# clpf-1, Protein clpf-1 in Caenorhabditis elegans

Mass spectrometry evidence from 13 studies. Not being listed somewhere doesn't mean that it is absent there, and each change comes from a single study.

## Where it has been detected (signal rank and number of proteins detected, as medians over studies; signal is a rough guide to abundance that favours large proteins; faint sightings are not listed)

• young adult — rank 2000 of 5400 (1 study)
• whole organism — rank 2200 of 5100 (3 studies, 2100 to 2900)
• whole animal — rank 2700 of 5000 (3 studies, 2300 to 2800)
• L4 larva — rank 3000 of 6000 (1 study)
• whole body — rank 2900 of 5300 (4 studies, 2600 to 3000)

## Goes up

• insoluble protein aggregates from Caenorhabditis elegans | day 6 vs day 0, wild type | 1.6-fold (n=3)

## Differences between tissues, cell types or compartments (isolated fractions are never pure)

• Caenorhabditis elegans | gonad vs intestine, tissue pooled from five worms | quantified only in gonad, 5 worms (n=4)